Leucine-rich repeat and transmembrane domain-containing protein 2 (Lrtm2) in Mus musculus

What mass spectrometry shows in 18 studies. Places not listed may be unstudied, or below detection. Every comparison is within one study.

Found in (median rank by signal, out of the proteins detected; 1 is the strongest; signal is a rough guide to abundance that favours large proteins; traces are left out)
cerebrospinal fluid; #500 of 2100 (4 studies, 410 to 1400)
dentate gyrus; #2500 of 4700 (1 study)
nucleus accumbens; #3300 of 5400 (1 study)
brain; #4300 of 7600 (4 studies, 3600 to 5400)
cerebral cortex; #4300 of 7500 (2 studies, 3500 to 5000)
striatum; #3900 of 6100 (2 studies, 3500 to 4300)
cortex; #4100 of 6700 (1 study)
retina; #4600 of 7700 (1 study)
hippocampus; #4600 of 6800 (1 study)
thalamus; #5400 of 8800 (1 study)

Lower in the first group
brain of C57BL/6J mice; 4 weeks vs 1 week of age: 1.9-fold (n=9)
kidney of C57BL/6J mice; 4 weeks vs 1 week of age: 1.9-fold (n=10)